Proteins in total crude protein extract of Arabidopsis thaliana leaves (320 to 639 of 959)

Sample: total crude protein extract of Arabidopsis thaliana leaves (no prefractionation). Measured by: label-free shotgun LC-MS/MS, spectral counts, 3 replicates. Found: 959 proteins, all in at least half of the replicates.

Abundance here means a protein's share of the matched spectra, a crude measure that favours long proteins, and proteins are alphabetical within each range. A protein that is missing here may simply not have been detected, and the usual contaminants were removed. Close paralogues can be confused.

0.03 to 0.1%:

| gene name | accession | protein name |
| --- | --- | --- |
| AAE3 | Q9SMT7 | Oxalate--CoA ligase |
| ACL | A0A1P8AXQ5 | Acetone-cyanohydrin lyase |
| ACO1 | Q42560 | Aconitate hydratase 1 |
| ACO3 | Q9SIB9 | Aconitate hydratase 3, mitochondrial |
| ACS | B9DGD6 | Acetyl-coenzyme A synthetase, chloroplastic/glyoxysomal |
| ACX1 | O65202 | Peroxisomal acyl-coenzyme A oxidase 1 |
| ADF3 | Q9ZSK4 | Actin-depolymerizing factor 3 |
| AED3 | O04496 | Aspartyl protease AED3 |
| AIM1 | Q9ZPI6 | Peroxisomal fatty acid beta-oxidation multifunctional protein AIM1 |
| AKHSDH1 | Q9SA18 | Bifunctional aspartokinase/homoserine dehydrogenase 1, chloroplastic |
| ALDH12A1 | Q8VZC3 | Delta-1-pyrroline-5-carboxylate dehydrogenase 12A1, mitochondrial |
| ALDH5F1 | Q9SAK4 | Succinate-semialdehyde dehydrogenase, mitochondrial |
| AMI1 | Q9FR37 | Amidase 1 |
| APM1 | Q8VZH2 | Aminopeptidase M1 |
| APT1 | P31166 | Adenine phosphoribosyltransferase 1, chloroplastic |
| APXS | Q42592 | L-ascorbate peroxidase S, chloroplastic/mitochondrial |
| ARD2/ARD3 | Q8GXE2 | Acireductone dioxygenase 2 |
| ARP1 | P17094 | Large ribosomal subunit protein uL3z |
| ASN2 | Q9LV77 | Asparagine synthetase [glutamine-hydrolyzing] 2 |
| ASP1 | P46643 | Aspartate aminotransferase, mitochondrial |
| ASP2 | P46645 | Aspartate aminotransferase, cytoplasmic isozyme 1 |
| ASP3 | P46644 | Aspartate aminotransferase 3, chloroplastic |
| ASPG1 | Q9LS40 | Protein ASPARTIC PROTEASE IN GUARD CELL 1 |
| At1g03220 | Q9ZVS4 | Eukaryotic aspartyl protease family protein |
| At1g09310 | Q9ZPZ4 | T31J12.3 protein |
| At1g09620 | F4I116 | Leucine--tRNA ligase, cytoplasmic |
| At1g12230 | F4IC59 | Aldolase superfamily protein |
| At1g14810 | Q8VYI4 | Aspartate-semialdehyde dehydrogenase, putative |
| At1g15140 | Q9XI55 | F9L1.8 protein |
| At1g18070 | Q8L835 | Eukaryotic peptide chain release factor GTP-binding subunit |
| At1g21350 | A0A1P8ATZ7 | Thioredoxin superfamily protein |
| At1g23190 | O49299 | Probable phosphoglucomutase, cytoplasmic 1 |
| At1g24360 | P33207 | 3-oxoacyl-[acyl-carrier-protein] reductase, chloroplastic |
| At1g30230 | P48006 | Elongation factor 1-delta 1 |
| At1g36280 | Q8GUN7 | Adenylosuccinate lyase |
| At1g52510 | Q8VZ57 | Alpha/beta-Hydrolases superfamily protein |
| At1g56190 | P50318 | Phosphoglycerate kinase 2, chloroplastic |
| At1g66430 | Q9C524 | Probable fructokinase-6, chloroplastic |
| At1g70820 | Q9SSL0 | phosphoglucomutase (alpha-D-glucose-1,6-bisphosphate-dependent) |
| At1g74260 | Q9M8D3 | Probable phosphoribosylformylglycinamidine synthase, chloroplastic/mitochondrial |
| At1g78830 | Q9ZVA2 | EP1-like glycoprotein 2 |
| At2g04690 | F4IFA9 | Pyridoxamine 5'-phosphate oxidase family protein |
| At2g10940 | Q9SKI0 | At2g10940/F15K19.1 |
| At2g19940 | A0A1P8B108 | N-acetyl-gamma-glutamyl-phosphate reductase |
| At2g20690 | Q9SKU8 | Riboflavin synthase |
| At2g21250 | Q9SJV2 | NAD(P)-linked oxidoreductase superfamily protein |
| At2g33210 | Q8L7B5 | Chaperonin CPN60-like 1, mitochondrial |
| At2g35040 | O64767 | AICARFT/IMPCHase bienzyme family protein |
| At2g37500 | Q9ZUR7 | Arginine biosynthesis bifunctional protein ArgJ, chloroplastic |
| At2g42690 | Q9SJI7 | Phospholipase A1-IIdelta |
| At2g43945 | F4IT21 | Cysteine sulfinate desulfinase/cysteine desulfurase and related enzymes |
| At2g44050 | O80575 | 6,7-dimethyl-8-ribityllumazine synthase, chloroplastic |
| At2g44920 | O22160 | Thylakoid lumenal 15 kDa protein 1, chloroplastic |
| At3g08740 | Q8VZW6 | Elongation factor P (EF-P) family protein |
| At3g11710 | Q9ZPI1 | Lysine--tRNA ligase, cytoplasmic |
| At3g20820 | Q9LT39 | Leucine-rich repeat (LRR) family protein |
| At3g23600 | Q9LUG8 | AT3g23600/MDB19_9 |
| At3g28270 | Q9LHD9 | UPF0496 protein At3g28270 |
| At3g52990 | Q94KE3 | Pyruvate kinase |
| At3g55410 | F4IWV2 | 2-oxoglutarate dehydrogenase, E1 component |
| At3g57050 | P53780 | Cystathionine beta-lyase, chloroplastic |
| At3g58140 | Q94K73 | Phenylalanine--tRNA ligase, chloroplastic/mitochondrial |
| At3g62120 | Q9M1R2 | Proline--tRNA ligase, cytoplasmic |
| At4g02450 | F4JHJ0 | HSP20-like chaperones superfamily protein |
| At4g13360 | Q9T0K7 | 3-hydroxyisobutyryl-CoA hydrolase-like protein 3, mitochondrial |
| At4g22670 | Q93YR3 | FAM10 family protein At4g22670 |
| At4g24830 | Q9SZX3 | Argininosuccinate synthase, chloroplastic |
| At4g26910 | Q8H107 | Dihydrolipoyllysine-residue succinyltransferase component of 2-oxoglutarate dehydrogenase complex 2, mitochondrial |
| At4g28706 | F4JM15 | PfkB-like carbohydrate kinase family protein |
| At4g30310 | F4JQ90 | FGGY family of carbohydrate kinase |
| At4g34450 | Q0WW26 | Coatomer subunit gamma |
| At4g39970 | Q680K2 | Haloacid dehalogenase-like hydrolase domain-containing protein At4g39970 |
| At5g08300 | P68209 | Succinate--CoA ligase [ADP-forming] subunit alpha-1, mitochondrial |
| At5g10920 | Q9LEU8 | Argininosuccinate lyase, chloroplastic |
| At5g11420 | Q9LYE7 | BIIDXI-like protein At5g11420 |
| At5g14260 | Q8VZB5 | Rubisco methyltransferase family protein |
| At5g14590 | Q8LPJ5 | Isocitrate dehydrogenase [NADP], chloroplastic/mitochondrial |
| At5g19510 | Q9SCX3 | Elongation factor 1-beta 2 |
| At5g24490 | Q94K97 | 30S ribosomal protein |
| At5g45170 | Q6NMA9 | At5g45170 |
| At5g66530 | Q9FJY6 | Glucose-6-phosphate 1-epimerase |
| ATPC1 | Q01908 | ATP synthase gamma chain 1, chloroplastic |
| atpE | P09468 | ATP synthase epsilon chain, chloroplastic |
| AXS2 | Q9SGE0 | UDP-D-apiose/UDP-D-xylose synthase 2 |
| BAM2 | O65258 | Beta-amylase 2, chloroplastic |
| BCA4 | Q94CE4 | Beta carbonic anhydrase 4 |
| BG2 | P33157 | Glucan endo-1,3-beta-glucosidase, acidic isoform |
| BTR1 | Q9LZ82 | Protein BTR1 |
| BXL1 | Q9FGY1 | Beta-D-xylosidase 1 |
| CAD9 | P42734 | Probable cinnamyl alcohol dehydrogenase 9 |
| CAO | O22265 | Signal recognition particle 43 kDa protein, chloroplastic |
| CAP1 | A0A1P8B7W9 | Adenylyl cyclase-associated protein |
| CCD4 | O49675 | Probable carotenoid cleavage dioxygenase 4, chloroplastic |
| CCH | O82089 | Copper transport protein CCH |
| CCT8 | Q94K05 | T-complex protein 1 subunit theta |
| CDSP32 | Q9SGS4 | Thioredoxin-like protein CDSP32, chloroplastic |
| CHLH | Q9FNB0 | Magnesium-chelatase subunit ChlH, chloroplastic |
| CHLI1 | P16127 | Magnesium-chelatase subunit ChlI-1, chloroplastic |
| CHLP | Q9CA67 | Geranylgeranyl diphosphate reductase, chloroplastic |
| CLPB3 | Q9LF37 | Chaperone protein ClpB3, chloroplastic |
| CLPR1 | Q9XJ35 | ATP-dependent Clp protease proteolytic subunit-related protein 1, chloroplastic |
| CLPR4 | Q8LB10 | ATP-dependent Clp protease proteolytic subunit-related protein 4, chloroplastic |
| CLPT1 | Q93WL3 | ATP-dependent Clp protease ATP-binding subunit CLPT1, chloroplastic |
| CP12-2 | Q9LZP9 | Calvin cycle protein CP12-2, chloroplastic |
| CP31A | Q04836 | 31 kDa ribonucleoprotein, chloroplastic |
| CRL1 | O22809 | NAD(P)-binding Rossmann-fold superfamily protein |
| CRR6 | Q3EBE3 | Chlororespiratory reduction 6 |
| CXE12 | Q9SMN0 | Probable carboxylesterase 12 |
| CYSC1 | Q9S757 | Bifunctional L-3-cyanoalanine synthase/cysteine synthase C1, mitochondrial |
| DAPF | Q9LFG2 | Diaminopimelate epimerase, chloroplastic |
| DEGP1 | O22609 | Protease Do-like 1, chloroplastic |
| DEGP2 | O82261 | Protease Do-like 2, chloroplastic |
| DHS2 | Q00218 | Phospho-2-dehydro-3-deoxyheptonate aldolase 2, chloroplastic |
| DJ1F | Q9M1G8 | DJ-1 protein homolog F |
| DSP4 | Q9FEB5 | Phosphoglucan phosphatase DSP4, chloroplastic |
| DXR | Q9XFS9 | 1-deoxy-D-xylulose 5-phosphate reductoisomerase, chloroplastic |
| EIF4B2 | Q9SAD7 | Eukaryotic translation initiation factor 4B2 |
| ELF5A-2/ELF5A-3/ELF5A-1 | Q93VP3 | Eukaryotic translation initiation factor 5A-2 |
| emb1138 | F4K180 | DEAD box RNA helicase (RH3) |
| EMB2247 | F4KE63 | Valine--tRNA ligase, chloroplastic/mitochondrial 2 |
| EMB3147 | Q8RU07 | EMBRYO DEFECTIVE 3147 |
| ERD7 | O48832 | Protein EARLY-RESPONSIVE TO DEHYDRATION 7, chloroplastic |
| F13I12.120 | Q9SD66 | Thylakoid soluble phosphoprotein |
| F17A17.6 | Q9S7W4 | thiohydroximate-O-sulfate sulfate/sulfur-lyase (nitrile-forming) |
| FKBP13 | Q9SCY2 | Peptidyl-prolyl cis-trans isomerase FKBP13, chloroplastic |
| FKBP16-3 | O22870 | Peptidyl-prolyl cis-trans isomerase FKBP16-3, chloroplastic |
| FKBP16-4 | Q9SR70 | Peptidyl-prolyl cis-trans isomerase FKBP16-4, chloroplastic |
| FKBP62 | Q38931 | Peptidyl-prolyl cis-trans isomerase FKBP62 |
| FLA13 | Q9FFH6 | Fasciclin-like arabinogalactan protein 13 |
| FTRC | Q9SJ89 | Ferredoxin-thioredoxin reductase catalytic chain, chloroplastic |
| FUM2 | Q9FI53 | Fumarate hydratase 2 |
| GAD2 | Q42472 | Glutamate decarboxylase 2 |
| GAPC2 | Q9FX54 | Glyceraldehyde-3-phosphate dehydrogenase GAPC2, cytosolic |
| GDH1 | P25855 | Glycine cleavage system H protein 1, mitochondrial |
| GDPDL3 | Q9SZ11 | Glycerophosphodiester phosphodiesterase GDPDL3 |
| GGH2 | O65355 | Gamma-glutamyl hydrolase 2 |
| GLB1 | Q9ZST4 | Nitrogen regulatory protein P-II homolog |
| GLYR1 | Q9LSV0 | Glyoxylate/succinic semialdehyde reductase 1 |
| GNAT8 | Q9ZV06 | GCN5-related N-acetyltransferase 8 |
| GRXS16 | Q8H7F6 | Bifunctional monothiol glutaredoxin-S16, chloroplastic |
| GSA1 | P42799 | Glutamate-1-semialdehyde 2,1-aminomutase 1, chloroplastic |
| GSA2 | Q42522 | Glutamate-1-semialdehyde 2,1-aminomutase 2, chloroplastic |
| GSL-OH | Q9SKK4 | Probable 2-oxoacid dependent dioxygenase |
| GSTL2 | Q9M2W2 | Glutathione S-transferase L2, chloroplastic |
| GSTU17 | Q9FUS8 | Glutathione S-transferase U17 |
| GSTU20 | Q8L7C9 | Glutathione S-transferase U20 |
| GWD3 | Q6ZY51 | Phosphoglucan, water dikinase, chloroplastic |
| HEME2 | O22886 | Uroporphyrinogen decarboxylase 2, chloroplastic |
| HEXO1 | A7WM73 | Beta-hexosaminidase 1 |
| HINT1 | Q8GUN2 | Adenylylsulfatase HINT1 |
| HISN1B | Q8GSJ1 | ATP phosphoribosyltransferase 2, chloroplastic |
| HPR2 | Q9CA90 | Glyoxylate/hydroxypyruvate reductase A HPR2 |
| HSK | Q8L7R2 | Homoserine kinase |
| HSP70-9 | Q8GUM2 | Heat shock 70 kDa protein 9, mitochondrial |
| IDH5 | Q945K7 | Isocitrate dehydrogenase [NAD] catalytic subunit 5, mitochondrial |
| IMPA2 | F4JL11 | Importin subunit alpha-2 |
| IPMS2 | Q9C550 | 2-isopropylmalate synthase 2, chloroplastic |
| ISPE | O81014 | 4-diphosphocytidyl-2-C-methyl-D-erythritol kinase, chloroplastic |
| KAB1 | O23016 | Probable voltage-gated potassium channel subunit beta |
| KAS1 | P52410 | 3-oxoacyl-[acyl-carrier-protein] synthase I, chloroplastic |
| KIN14A | Q9LX99 | Kinesin-like protein KIN-14A |
| KPNB1 | Q9FJD4 | Importin subunit beta-1 |
| LAP1 | P30184 | Leucine aminopeptidase 1 |
| LHCB1.1/LHCB1.2 | P0CJ48 | Chlorophyll a-b binding protein 2, chloroplastic |
| LPA3 | Q8H0W0 | Protein LPA3 |
| LTP1 | Q42589 | Non-specific lipid-transfer protein 1 |
| LYSA1 | Q949X7 | Diaminopimelate decarboxylase 1, chloroplastic |
| LYSA2 | Q94A94 | Diaminopimelate decarboxylase 2, chloroplastic |
| MCD7.8 | Q9FM97 | Pyruvate kinase |
| MDAR2 | Q93WJ8 | Monodehydroascorbate reductase 2 |
| MDJ22.4 | F4K9Y6 | Phosphoglycerate/bisphosphoglycerate mutase family protein |
| METK3 | Q9SJL8 | S-adenosylmethionine synthase 3 |
| METK4 | Q9LUT2 | S-adenosylmethionine synthase 4 |
| MIF21.11 | Q9LUB2 | indole-3-glycerol-phosphate synthase |
| ML3 | Q9FF98 | MD-2-related lipid-recognition protein 3 |
| MLP43 | Q9SSK5 | MLP-like protein 43 |
| MOD1 | Q9SLA8 | Enoyl-[acyl-carrier-protein] reductase [NADH], chloroplastic |
| MP3 | Q9SK39 | Probable steroid-binding protein 3 |
| MSJ1.9 | Q8LDF2 | 2-nitropropane dioxygenase-like protein |
| MTHFR2 | O80585 | Methylenetetrahydrofolate reductase (NADH) 2 |
| MUK11.3 | Q84W11 | At5g04750 |
| NAD-ME2 | Q8L7K9 | NAD-dependent malic enzyme 2, mitochondrial |
| NDPK3 | O49203 | Nucleoside diphosphate kinase III, chloroplastic/mitochondrial |
| NSP5 | Q93XW5 | Thiohydroximate-O-sulfate sulfur/sulfate-lyase (nitrile-forming) NSP5 |
| NTR2 | Q39242 | Thioredoxin reductase 2 |
| NTRC | O22229 | NADPH-dependent thioredoxin reductase 3 |
| OASA1 | P47998 | Cysteine synthase 1 |
| OPR3 | Q9FUP0 | 12-oxophytodienoate reductase 3 |
| ORP3C | Q93Y40 | Oxysterol-binding protein-related protein 3C |
| OVA6 | Q9FYR6 | Proline--tRNA ligase, chloroplastic/mitochondrial |
| PAA1 | O81146 | Proteasome subunit alpha type-6-A |
| PAB | Q94JY0 | Protein IN CHLOROPLAST ATPASE BIOGENESIS, chloroplastic |
| PAB1 | O23708 | Proteasome subunit alpha type-2-A |
| PAB8 | Q9FXA2 | Polyadenylate-binding protein 8 |
| PAC1 | O81148 | Proteasome subunit alpha type-4-A |
| PAE7 | F4JT64 | Pectin acetylesterase |
| PAF1 | P34066 | Proteasome subunit alpha type-1-A |
| PAP26 | Q949Y3 | Bifunctional purple acid phosphatase 26 |
| PCS1 | Q9S7Z3 | Glutathione gamma-glutamylcysteinyltransferase 1 |
| PDF1B | Q9FUZ2 | Peptide deformylase 1B, chloroplastic/mitochondrial |
| PDH-E1 ALPHA | O24457 | Pyruvate dehydrogenase E1 component subunit alpha-3, chloroplastic |
| PDH2 | Q38799 | Pyruvate dehydrogenase E1 component subunit beta-1, mitochondrial |
| PER34 | Q9SMU8 | Peroxidase 34 |
| PGD2 | Q9FWA3 | 6-phosphogluconate dehydrogenase, decarboxylating 2 |
| PGD3 | Q9FFR3 | 6-phosphogluconate dehydrogenase, decarboxylating 3, chloroplastic |
| PGDH1 | O49485 | D-3-phosphoglycerate dehydrogenase 1, chloroplastic |
| PGM1 | O04499 | 2,3-bisphosphoglycerate-independent phosphoglycerate mutase 1 |
| PKP2 | Q9FLW9 | Plastidial pyruvate kinase 2 |
| PKP3 | Q93Z53 | Plastidial pyruvate kinase 3, chloroplastic |
| PME3 | O49006 | Pectinesterase/pectinesterase inhibitor 3 |
| PNP1 | Q8GZQ3 | Polyribonucleotide nucleotidyltransferase 1, chloroplastic |
| POP2 | Q94CE5 | Gamma-aminobutyrate transaminase POP2, mitochondrial |
| PORB | P21218 | Protochlorophyllide reductase B, chloroplastic |
| PORC | O48741 | Protochlorophyllide reductase C, chloroplastic |
| PPC3-1.2 | Q9SIU8 | Probable protein phosphatase 2C 20 |
| PPD3 | Q9S720 | PsbP domain-containing protein 3, chloroplastic |
| PPD4 | O49292 | PsbP domain-containing protein 4, chloroplastic |
| PPD6 | Q9LXX5 | PsbP domain-containing protein 6, chloroplastic |
| PPDK | O23404 | Pyruvate, phosphate dikinase 1, chloroplastic |
| PPOX1 | P55826 | Protoporphyrinogen oxidase 1, chloroplastic |
| PRS4 | Q680A5 | Ribose-phosphate pyrophosphokinase 4 |
| PSRP2 | Q8VYM4 | Small ribosomal subunit protein cS22 |
| PYRB | P49077 | Aspartate carbamoyltransferase, chloroplastic |
| PYRE-F | Q42586 | Uridine 5'-monophosphate synthase |
| RAD23D | Q84L30 | Ubiquitin receptor RAD23d |
| RAF1.1 | Q9LKR8 | Rubisco accumulation factor 1.1, chloroplastic |
| RAN1 | P41916 | GTP-binding nuclear protein Ran-1 |
| RANBP1B | Q8RWG8 | Ran-binding protein 1 homolog b |
| RBP45B | Q9SAB3 | Polyadenylate-binding protein RBP45B |
| RD21A | P43297 | Cysteine proteinase RD21A |
| REC2 | F4JKH6 | Protein REDUCED CHLOROPLAST COVERAGE 2 |
| RidA | A0A1I9LS34 | Endoribonuclease L-PSP family protein |
| RP1 | O49562 | Pyruvate, phosphate dikinase regulatory protein 1, chloroplastic |
| RPE | Q9SAU2 | Ribulose-5-phosphate-3-epimerase, chloroplastic |
| RPL10 | Q9FY50 | Large ribosomal subunit protein uL10c |
| RPL11 | Q9MAP3 | Large ribosomal subunit protein uL11c |
| RPL12B | Q9LFH5 | Large ribosomal subunit protein uL11y |
| RPL13 | Q9SYL9 | Large ribosomal subunit protein uL13c |
| RPL13AA | Q9SFU1 | Large ribosomal subunit protein uL13z |
| RPL15A/RPL15B | O23515 | Large ribosomal subunit protein eL15z |
| RPL17B/RPL17A | P51413 | Large ribosomal subunit protein uL22y |
| RPL18 | Q9SX68 | Large ribosomal subunit protein uL18c |
| RPL18AB | P51418 | Large ribosomal subunit protein eL20y |
| RPL18C | Q940B0 | Large ribosomal subunit protein eL18x |
| rpl20 | P56794 | Large ribosomal subunit protein bL20c |
| RPL21 | P51412 | Large ribosomal subunit protein bL21c |
| RPL21E | Q9FDZ9 | Large ribosomal subunit protein eL21x/eL21w |
| RPL23A | P49690 | Large ribosomal subunit protein uL14x/uL14z/uL14y |
| RPL23AB | A8MS83 | Ribosomal protein L23AB |
| RPL24 | P92959 | Large ribosomal subunit protein uL24c |
| RPL26A | P51414 | Large ribosomal subunit protein uL24z |
| RPL27 | Q9FLN4 | Large ribosomal subunit protein bL27c |
| RPL27AC/RPL27AB | P49637 | Large ribosomal subunit protein uL15x |
| RPL29 | Q9FJP3 | Large ribosomal subunit protein uL29c |
| RPL35A | Q9SF53 | Large ribosomal subunit protein uL29z |
| RPL36C | Q9LZ57 | Large ribosomal subunit protein eL36x |
| RPL4 | O50061 | Large ribosomal subunit protein uL4c |
| RPL4A | Q9SF40 | Large ribosomal subunit protein uL4z |
| RPL7AA | P49692 | Large ribosomal subunit protein eL8z |
| RPL7AB | Q9LZH9 | Large ribosomal subunit protein eL8y |
| RPL9 | P25864 | Large ribosomal subunit protein bL9c |
| RPN1A | Q9SIV2 | 26S proteasome non-ATPase regulatory subunit 2 homolog A |
| RPP0B | Q42112 | Large ribosomal subunit protein uL10y |
| RPP2B | Q9SLF7 | Large ribosomal subunit protein P2y |
| RPS1 | Q93VC7 | Small ribosomal subunit protein bS1c |
| RPS11A | P16181 | Small ribosomal subunit protein uS17z |
| RPS12A | Q9S9P1 | Small ribosomal subunit protein eS12z |
| RPS15A | Q08112 | Small ribosomal subunit protein uS19u |
| RPS15AA | P42798 | Small ribosomal subunit protein uS8z/uS8w |
| RPS17 | P16180 | Small ribosomal subunit protein uS17c |
| RPS19C/RPS19B | Q9FNP8 | Small ribosomal subunit protein eS19x |
| RPS20 | Q9ASV6 | Small ribosomal subunit protein bS20c |
| RPS24B | Q8LC83 | Small ribosomal subunit protein eS24y |
| RPS27AA | P59271 | Ubiquitin-ribosomal protein eS31z fusion protein |
| RPS31 | O80439 | Small ribosomal subunit protein bTHXc |
| RPS3AA | Q9CAV0 | Small ribosomal subunit protein eS1z |
| RPS3B | Q9M339 | Small ribosomal subunit protein uS3y |
| rps4 | P56799 | Small ribosomal subunit protein uS4c |
| RPS4B/RPS4A | P49204 | Small ribosomal subunit protein eS4y |
| rps7-A | P61841 | Small ribosomal subunit protein uS7cz/uS7cy |
| RPS7C | Q8LD03 | Small ribosomal subunit protein eS7x |
| rps8 | P56801 | Small ribosomal subunit protein uS8c |
| RPS9 | Q9XJ27 | Small ribosomal subunit protein uS9c |
| RPS9B | Q9LXG1 | Small ribosomal subunit protein uS4z |
| RPSaA | Q08682 | Small ribosomal subunit protein uS2z |
| RRF | Q9M1X0 | Ribosome-recycling factor, chloroplastic |
| SBE2.1 | O23647 | 1,4-alpha-glucan-branching enzyme 2-1, chloroplastic/amyloplastic |
| SBP2 | Q93WN0 | Selenium-binding protein 2 |
| SDH | Q9FJ95 | Sorbitol dehydrogenase |
| SDR1 | Q9M2E2 | (+)-neomenthol dehydrogenase |
| SFGH | Q8LAS8 | S-formylglutathione hydrolase |
| sks5 | Q9SGR6 | AT1G76160 protein |
| SKS6 | F4I7X1 | SKU5-similar 6 |
| SKU5 | Q9SU40 | Monocopper oxidase-like protein SKU5 |
| SOX | Q9S850 | Sulfite oxidase |
| SPP2 | Q9SJ66 | Probable sucrose-phosphatase 2 |
| SRRP1 | Q9LK47 | AT3g23700/MYM9_3 |
| STR1 | O64530 | Thiosulfate/3-mercaptopyruvate sulfurtransferase 1, mitochondrial |
| T8P19.230 | Q9SMM7 | HXXXD-type acyl-transferase family protein |
| THRRS | O04630 | Threonine--tRNA ligase, mitochondrial 1 |
| TIF4A-2 | P41377 | Eukaryotic initiation factor 4A-2 |
| TL17 | P81760 | Thylakoid lumenal 17.4 kDa protein, chloroplastic |
| TS1 | Q9S7B5 | Threonine synthase 1, chloroplastic |
| TSA1 | Q42529 | Tryptophan synthase alpha chain, chloroplastic |
| TSN1 | Q8VZG7 | Ribonuclease TUDOR 1 |
| TSN2 | Q9FLT0 | Ribonuclease TUDOR 2 |
| TUBA5/TUBA3 | B9DHQ0 | Tubulin alpha-5 chain |
| TUBB5 | P29513 | Tubulin beta-5 chain |
| UBA1 | P93028 | Ubiquitin-activating enzyme E1 1 |
| UGT74B1 | O48676 | UDP-glycosyltransferase 74B1 |
| UP3 | Q9SIP1 | Stress-response A/B barrel domain-containing protein UP3 |
| UPP | Q9M336 | Uracil phosphoribosyltransferase, chloroplastic |
| VDE1 | Q39249 | Violaxanthin de-epoxidase, chloroplastic |
| VHA-C | Q9SDS7 | V-type proton ATPase subunit C |
| VHA-G1 | O82628 | V-type proton ATPase subunit G1 |
| VLN2 | O81644 | Villin-2 |
| VLN4 | O65570 | Villin-4 |
| WHY1 | Q9M9S3 | Single-stranded DNA-binding protein WHY1, chloroplastic |
| XTH4 | Q39099 | Xyloglucan endotransglucosylase/hydrolase protein 4 |
| ZDS1 | Q38893 | Zeta-carotene desaturase, chloroplastic/chromoplastic |